Metabolites identified in raw kale (Brassica oleracea) ethanol extract

Raw kale leaves were extracted with ethanol and profiled by reverse-phase liquid chromatography with positive-mode tandem mass spectrometry, and compounds were named by spectral library matching. Kale is a leafy cabbage-family vegetable whose typical specialised metabolites include glucosinolates and sinapic acid esters.

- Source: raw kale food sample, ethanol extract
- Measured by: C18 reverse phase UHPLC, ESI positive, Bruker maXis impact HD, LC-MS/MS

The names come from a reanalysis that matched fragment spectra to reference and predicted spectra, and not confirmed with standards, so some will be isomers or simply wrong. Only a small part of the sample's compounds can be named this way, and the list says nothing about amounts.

Adenine; Glycerophosphocholine; N6-Succinyladenosine; Phenylalanine; Riboflavin; Sinapine; Tryptophan; Tyrosine.

Sinapine, the choline ester of sinapic acid, is characteristic of the cabbage family (Brassicaceae). Most other entries are general primary metabolites, such as aromatic amino acids, adenine, riboflavin and glycerophosphocholine, that are found in most plant tissues.